# Arabidopsis thaliana MSL3 – Mechanosensitive ion channel protein 3, chloroplastic

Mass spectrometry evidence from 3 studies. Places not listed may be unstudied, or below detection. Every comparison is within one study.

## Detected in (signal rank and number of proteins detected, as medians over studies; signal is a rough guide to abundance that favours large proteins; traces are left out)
  mature pollen: rank 2400 of 3700 (1 study)
  seedling: rank 3500 of 5800 (1 study)

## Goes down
  Cvi-0 vs Col-0, imbibed seeds, polysomal fraction — seeds of Arabidopsis thaliana accession Cvi-0 vs seeds of Arabidopsis thaliana accession Col-0 — 3.3x (n=3)